Title: gamma-Glutamylglutamine

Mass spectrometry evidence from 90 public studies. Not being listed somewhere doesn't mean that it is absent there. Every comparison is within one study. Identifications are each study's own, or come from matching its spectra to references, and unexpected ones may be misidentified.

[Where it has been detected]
blood plasma (Homo sapiens)  18 studies
blood serum (Mus musculus)  9 studies
blood plasma (Mus musculus)  6 studies
blood serum (Homo sapiens)  5 studies
lung (Mus musculus)  5 studies
cerebrospinal fluid (Homo sapiens)  3 studies
brain (Mus musculus)  3 studies
cecal contents (Mus musculus)  3 studies
kidney (Mus musculus)  3 studies
liver (Mus musculus)  3 studies
skeletal muscle (Bos taurus)  2 studies
platelets (Homo sapiens)  2 studies
urine (Homo sapiens)  2 studies
feces (Mus musculus)  2 studies
hippocampus (Mus musculus)  2 studies
spleen (Mus musculus)  2 studies
bone marrow-derived macrophages (Mus musculus)  2 studies
gastrocnemius muscle (Mus musculus)  2 studies
right ventricle (Rattus norvegicus)  2 studies
edible part (Beta vulgaris)  1 study
MDCK cells (Canis lupus familiaris)  1 study
edible part (Capsicum annuum)  1 study
edible part (Daucus carota)  1 study
cultured cells (Escherichia coli)  1 study
edible part (Fragaria x ananassa)  1 study
latex (Hevea brasiliensis)  1 study
blood serum (Homo sapiens with Plasmodium falciparum)  1 study
liver (Homo sapiens)  1 study
OVCAR-8 cells (Homo sapiens)  1 study
NCI/ADR-RES cells (Homo sapiens)  1 study
MCF7 cells (Homo sapiens)  1 study
jejunum lumen (Homo sapiens)  1 study
feces (Homo sapiens)  1 study
fallopian tube epithelial cells (Homo sapiens)  1 study
ovarian cancer cells (Homo sapiens)  1 study
A549 cells (Homo sapiens)  1 study
A549 cells (Homo sapiens with Rickettsia parkeri)  1 study
MDA-MB-453 cells (Homo sapiens)  1 study
T cells (Homo sapiens)  1 study
blood (Homo sapiens)  1 study
143B cells (Homo sapiens)  1 study
143B cells (Homo sapiens with Saccharomyces cerevisiae)  1 study
edible part (Lactuca sativa)  1 study
hindbrain (Mus musculus)  1 study
blood plasma (Mus musculus with Plasmodium chabaudi)  1 study
hypothalamus (Mus musculus)  1 study
medulla (Mus musculus)  1 study
midbrain (Mus musculus)  1 study
olfactory bulb (Mus musculus)  1 study
pons (Mus musculus)  1 study
thalamus (Mus musculus)  1 study
basal ganglia (Mus musculus)  1 study
red blood cells (Mus musculus)  1 study
duodenum (Mus musculus)  1 study
colon (Mus musculus)  1 study
skeletal muscle (tibialis anterior) (Mus musculus)  1 study
cecum (Mus musculus with Escherichia coli)  1 study
cecum (Mus musculus)  1 study
kidney epithelial cells (Mus musculus)  1 study
mesenchymal stem cells (Mus musculus)  1 study
macrophages (Mus musculus)  1 study
cecal contents (Mus musculus with Eggerthella lenta)  1 study
large intestine contents (Mus musculus)  1 study
large intestine contents (Mus musculus with Eggerthella lenta)  1 study
small intestine contents (Mus musculus)  1 study
small intestine contents (Mus musculus with Eggerthella lenta)  1 study
cultured kidney cells (Mus musculus)  1 study
heart (Mus musculus)  1 study
colon contents (Mus musculus)  1 study
colon mucosa (Mus musculus)  1 study
proximal small intestine contents (Mus musculus)  1 study
mid small intestine contents (Mus musculus)  1 study
distal small intestine contents (Mus musculus)  1 study
bronchoalveolar lavage fluid (Mus musculus)  1 study
bone marrow-derived macrophages (Mus musculus with Escherichia coli)  1 study
small cell lung cancer cells (Mus musculus)  1 study
edible part (Musa acuminata)  1 study
edible part (Ocimum basilicum)  1 study
rumen fluid (Ovis aries)  1 study
fruit (Phoenix dactylifera)  1 study
cultured cells (Porphyromonas gingivalis)  1 study
hippocampus (Rattus norvegicus)  1 study
blood plasma (Rattus norvegicus)  1 study
edible part (Solanum tuberosum)  1 study
root (Sorghum bicolor)  1 study
feces (microbial community with Mus musculus)  1 study
feces (microbial community with Homo sapiens)  1 study

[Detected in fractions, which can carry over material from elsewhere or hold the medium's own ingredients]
egg, polar extract (Apis mellifera)  1 study
culture medium (Homo sapiens)  1 study
heart interstitial fluid, interstitial fluid (Mus musculus)  1 study
kidney interstitial fluid, interstitial fluid (Mus musculus)  1 study
liver interstitial fluid, interstitial fluid (Mus musculus)  1 study
lung interstitial fluid, interstitial fluid (Mus musculus)  1 study
mesenchymal stem cells, cytosol (Mus musculus)  1 study
mesenchymal stem cells, mitochondria (Mus musculus)  1 study

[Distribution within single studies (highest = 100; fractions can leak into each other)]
Mus musculus: cerebellum 100, cerebral cortex 80, basal ganglia 69, hypothalamus 48, down to medulla 21
Mus musculus: basal ganglia 100, cerebellum 97, cerebral cortex 96, thalamus 72, down to medulla 31
Mus musculus: kidney 100, lung 18, heart 4, liver 2
Mus musculus: lung interstitial fluid interstitial fluid 100, kidney interstitial fluid interstitial fluid 64, heart interstitial fluid interstitial fluid 9, liver interstitial fluid interstitial fluid 8

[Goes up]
bone marrow-derived macrophages from mice | killed Pseudomonas aeruginosa (4 h) vs untreated | 1.6x (n=4)
cecal content of cefoperazone-treated adult C57BL/6 mice | 30 h after C. difficile challenge vs before challenge | 5.9x (n=7)
luminal contents of the cecum of C57BL/6 mice | amoxicillin vs vehicle | 4.8x (n=6)
luminal contents of the colon of C57BL/6 mice | amoxicillin vs vehicle | 4.3x (n=5)
lungs of 10-week-old female WT C57BL/6J mice | ozone (2 ppm, 3 h) vs room air in WT mice | 1.7x (n=8)
mitochondrial fraction of mouse bone marrow mesenchymal stem cells, cultured | hypoxia vs normoxia | 2.2x (n=4)
donated human platelet concentrates in plasma | 4 °C with agitation vs 22 °C with agitation, day 7 of storage | 4.8x (n=8)
donated human platelet concentrates in plasma | 4 °C with agitation vs 22 °C with agitation, day 14 of storage | 12x (n=8)
donated human platelet concentrates in plasma | 4 °C without agitation vs 22 °C with agitation, day 7 of storage | 4.5x (n=8)
donated human platelet concentrates in plasma | 4 °C without agitation vs 22 °C with agitation, day 14 of storage | 13x (n=8)
cooked pectoralis profundus muscle of Black Angus cattle | pasture-finished vs grain-finished | 2x (n=18)
spleen of mice | 10 Gy irradiation vs not irradiated, both iron-infused | 2.3x (n=5)
mid-stream spot urine from adult volunteers | borate preservative vs no preservative | 2.1x (n=13)

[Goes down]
blood plasma of healthy adults with overweight or obesity | low-dose glucagon infusion 71 h vs before infusion | 1.5x (n=11)
blood plasma of healthy adults with overweight or obesity | high-dose glucagon infusion 4 h vs before infusion | 1.5x (n=10)
blood plasma of healthy adults with overweight or obesity | high-dose glucagon infusion 71 h vs before infusion | 1.9x (n=10)
blood plasma of healthy adults with overweight or obesity | high-dose glucagon vs placebo, both at 71 h of infusion | 1.7x (n=10)
EDTA plasma of adults with moderate to severe ARDS | Day 2 vs Day 0 after enrollment | 1.7x (n=130)
serum of adult male C57BL/6J mice | antibiotic cocktail vs normal drinking water, both exposed to air | 2.4x (n=7)
serum of mice | 8% hypoxia for 2 days vs normoxia | 3x (n=8)
bone marrow-derived macrophages from tamoxifen-induced Cre RagA knockout mice | heat-killed E. coli (18 h) vs untreated, in RagA knockout | 1.9x (n=6)
bone marrow-derived macrophages differentiated in culture from mice | live E. coli (18 h) vs untreated, wild type | 1.8x (n=3)
bone marrow-derived macrophages differentiated in culture from mice | heat-killed E. coli (18 h) vs untreated, wild type | 1.6x (n=3)
lung tissue of adult male C57BL/6J mice | antibiotics vs control water, both in air | 2x (n=7)
canine MDCK kidney cells | Exoc5 knockdown vs control | 3.7x (n=6)
human NCI/ADR-RES cancer cells vs human OVCAR-8 ovarian cancer cells | chemoresistant NCI/ADR-RES vs chemosensitive parental OVCAR-8 cells | 4.5x (n=4)

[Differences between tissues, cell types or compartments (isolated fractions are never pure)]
Mus musculus | cerebellum vs cerebral cortex, both 16 weeks old | 1.5x higher (n=16)
Mus musculus | kidney vs heart | 18x higher (n=8)
Mus musculus interstitial fluid | kidney vs heart interstitial fluid | 5.3x higher (n=8)
Mus musculus | liver vs heart | 2.3x lower (n=8)
Mus musculus | lung vs heart | 4.9x higher (n=7)
Mus musculus interstitial fluid | lung vs heart interstitial fluid | 15x higher (n=8)
brain regions of 92-week-old wild-type C57BL/6N mice | olfactory bulb vs cerebral cortex | 2x lower (n=15)